== SAOUHSC_02322, Copper-sensing transcriptional repressor CsoR in Staphylococcus aureus ==

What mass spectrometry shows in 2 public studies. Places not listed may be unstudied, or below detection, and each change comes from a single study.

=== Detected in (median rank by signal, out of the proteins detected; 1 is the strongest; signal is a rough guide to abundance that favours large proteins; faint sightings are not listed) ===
cultured cells [rank 1000 of 1500 (1 study)]

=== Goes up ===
Staphylococcus aureus USA300 JE2 strains grown in Mueller-Hinton broth | monensin-resistant mutant 3 vs susceptible parent strain | 1.5-fold (n=2)
Staphylococcus aureus NCTC 8325 cultures in stationary growth phase | 3.13 µM I16 vs DMSO, stationary phase | 1.5-fold (n=3)